Title: Homo sapiens LRRC10 (Leucine-rich repeat-containing protein 10) [Q5BKY1]

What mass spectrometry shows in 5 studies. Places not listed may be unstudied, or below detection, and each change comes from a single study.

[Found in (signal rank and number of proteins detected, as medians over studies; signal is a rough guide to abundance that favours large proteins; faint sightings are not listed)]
  cardiac organoids: no. 1200 of 5000 (2 studies, 530 to 1900)
  iPSC-derived cardiomyocytes: no. 3600 of 6000 (1 study)
  left ventricle: no. 4300 of 6700 (2 studies)